Title: Mus musculus Brd10, Bromodomain containing 10 [H3BKP8]

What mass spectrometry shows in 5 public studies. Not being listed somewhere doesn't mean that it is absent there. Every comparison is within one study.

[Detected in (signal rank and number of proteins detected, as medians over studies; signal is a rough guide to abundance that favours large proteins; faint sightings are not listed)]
thoracic aorta — rank 2900 of 7900 (1 study)
testis — rank 3300 of 5900 (1 study)

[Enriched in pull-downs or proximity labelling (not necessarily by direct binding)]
TAF3 reader-BASU pull-down vs nuclear BASU alone, in streptavidin pull-downs of nuclear lysates from mouse embryonic stem cells expressing BASU-tagged constructs: quantified only in TAF3 reader (n=4)
anti-PER2 immunoprecipitation vs IgG control, wild-type extract, in immunoprecipitates from liver nuclear extracts of mice: quantified only in PER2 IP wild-type (n=2)
anti-PER2 immunoprecipitation from wild-type vs Per1/2 knockout extract, in immunoprecipitates from liver nuclear extracts of mice: quantified only in PER2 IP wild-type (n=2)

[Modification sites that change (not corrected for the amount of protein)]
S472 and/or S484 phosphorylation (H3BL88): ruxolitinib and EPO vs EPO alone, wild-type JAK2, in mouse Ba/F3 pro-B cells expressing JAK2: 1.8× higher (n=4)
S472 and/or S484 phosphorylation (H3BL88): MEK inhibitor vs DMSO, in mouse Ba/F3 pro-B cells expressing JAK2 V617F: quantified only in MEK inhibitor (n=4)